**Cog3 (Conserved oligomeric Golgi complex subunit 3) in Drosophila melanogaster**

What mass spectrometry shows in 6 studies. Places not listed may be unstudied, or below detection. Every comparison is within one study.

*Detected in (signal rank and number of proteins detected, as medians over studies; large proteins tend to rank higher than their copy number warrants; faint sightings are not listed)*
* S2R+ cells; #1300 of 4200 (1 study)
* testis; #2700 of 5700 (1 study)
* larva; #3200 of 5100 (2 studies, 2900 to 3400)
* prepupa; #3800 of 6900 (1 study)

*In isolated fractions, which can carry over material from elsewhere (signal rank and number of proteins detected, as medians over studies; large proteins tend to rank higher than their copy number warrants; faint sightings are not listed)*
* S2 cells, lipid droplets; #570 of 4100 (1 study)

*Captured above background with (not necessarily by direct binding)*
* anti-GFP pull-downs from salivary glands of third instar Drosophila melanogaster larvae | MIM-Emerald pull-down vs yw control pull-down | 3.8× (n=4)